Peptidase A1 domain-containing protein (VIT_18s0001g07340), Vitis vinifera [F6H120]

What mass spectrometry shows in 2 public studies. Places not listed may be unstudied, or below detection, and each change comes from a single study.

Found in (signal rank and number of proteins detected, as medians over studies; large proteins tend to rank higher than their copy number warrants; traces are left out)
• berry mesocarp | rank 330 of 1400 (1 study)
• leaf petiole | rank 780 of 3900 (1 study)
• leaf petiole (Vitis vinifera with Grapevine red blotch virus) | rank 880 of 4000 (1 study)
• young leaf (Vitis vinifera with Grapevine red blotch virus) | rank 1500 of 2400 (1 study)

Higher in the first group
• berry mesocarp of Niagara Rosada grapevine | post-veraison vs veraison | 2.7-fold (n=3)

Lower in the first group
• berry mesocarp of Niagara Rosada grapevine | veraison vs pre-veraison | 7.8-fold (n=3)
• berry mesocarp of Niagara Rosada grapevine | post-veraison vs pre-veraison | 3-fold (n=3)